## MIA SH3 domain ER export factor 3 (mia3), Danio rerio

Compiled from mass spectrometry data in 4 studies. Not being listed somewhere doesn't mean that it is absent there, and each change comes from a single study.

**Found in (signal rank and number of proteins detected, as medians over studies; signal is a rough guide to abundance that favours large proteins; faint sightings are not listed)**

• embryo [no. 1200 of 3800 (1 study)]
• atrium [no. 1800 of 5300 (1 study)]
• liver [no. 1800 of 5200 (1 study)]
• ventricle [no. 1900 of 5000 (1 study)]
• larval trunk [no. 3300 of 5700 (1 study)]